# Cell division protein ZapA (ZMO0173), Zymomonas mobilis

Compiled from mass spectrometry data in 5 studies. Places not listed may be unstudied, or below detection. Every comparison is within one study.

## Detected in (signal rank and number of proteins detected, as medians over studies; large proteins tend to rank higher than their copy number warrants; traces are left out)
cultured cells; no. 1000 of 1600 (3 studies, 970 to 1200)

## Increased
Zymomonas mobilis ZM4 cultures grown anaerobically; 25% hydrolysate vs minimal medium: 1.9× (n=3)
Zymomonas mobilis ZM4 cultures grown anaerobically; 50% hydrolysate vs minimal medium: 2.3× (n=3)
Zymomonas mobilis ZM4 cultures grown anaerobically; 100% hydrolysate vs minimal medium: 2.5× (n=3)

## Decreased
Zymomonas mobilis ZM4 cells grown in rich medium with glucose; aerobic vs anaerobic growth, rich medium, stationary phase: 1.6× (n=3)